## Mus musculus Dusp10 – Dual specificity protein phosphatase 10 [Q9ESS0]

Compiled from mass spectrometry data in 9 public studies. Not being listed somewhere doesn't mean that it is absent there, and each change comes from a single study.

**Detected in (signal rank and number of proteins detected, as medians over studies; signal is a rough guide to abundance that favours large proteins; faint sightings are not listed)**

- brain	no. 4900 of 8200 (2 studies, 2400 to 7400)
- cerebellum	no. 4500 of 6900 (3 studies, 2400 to 4600)

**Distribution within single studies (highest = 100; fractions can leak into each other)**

- cerebellum 100, frontal cortex 21, tectum 21, hippocampus 16, down to olfactory bulb 14

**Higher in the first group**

- 6-AN/Cys@ZIF-8 (24 h) vs untreated, in mouse Hepa1-6 hepatoma cells: 1.9-fold (n=4)

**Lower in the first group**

- CpG vs mock, in MutuDC dendritic cell line from mouse: 3.4-fold (n=3)

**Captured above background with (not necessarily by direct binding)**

- PSD95 intrabody-TurboID vs control TurboID, wild-type mice, 1 month, in biotinylated proteins captured from hippocampal CA1 pyramidal neurons of mice: 12-fold (n=4)
- PSD95 intrabody-TurboID vs control TurboID, AppNL-G-F mice, 1 month, in biotinylated proteins captured from hippocampal CA1 pyramidal neurons of mice: 7.1-fold (n=4)
- PSD95 intrabody-TurboID vs control TurboID, wild-type mice, 6 months, in biotinylated proteins captured from hippocampal CA1 pyramidal neurons of mice: 7.1-fold (n=4)
- PSD95 intrabody-TurboID vs control TurboID, AppNL-G-F mice, 6 months, in biotinylated proteins captured from hippocampal CA1 pyramidal neurons of mice: 9.7-fold (n=4); this study has 3 more such comparisons

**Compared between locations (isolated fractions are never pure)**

- cerebellum vs frontal cortex, in Mus musculus: 4.8-fold higher (n=8)

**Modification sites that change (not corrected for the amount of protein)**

- S275+S276 phosphorylation (Q9ESS0): TrkC D240A;D242A knock-in vs wild type, in hippocampus of 4-week-old mice: 1.3-fold higher (n=4)